TBCE – Tubulin-specific chaperone E, Sus scrofa

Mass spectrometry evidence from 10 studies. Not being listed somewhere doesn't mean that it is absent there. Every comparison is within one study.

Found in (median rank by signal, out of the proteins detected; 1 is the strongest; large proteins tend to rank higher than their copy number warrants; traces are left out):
- cerebral cortex | no. 1700 of 4600 (1 study)
- pancreatic ductal organoids | no. 2600 of 8300 (1 study)
- caudate nucleus | no. 2200 of 5100 (1 study)
- pancreas | no. 2900 of 6500 (2 studies, 2800 to 3000)
- lung | no. 2900 of 6100 (1 study)
- endometrium | no. 2700 of 5100 (1 study)
- stomach pylorus | no. 2100 of 3000 (1 study)
- cecum | no. 2300 of 3500 (1 study)
- longissimus dorsi muscle | no. 3000 of 5100 (1 study)
- liver | no. 3400 of 5600 (1 study)
- anterior pituitary cells | no. 4300 of 6400 (1 study)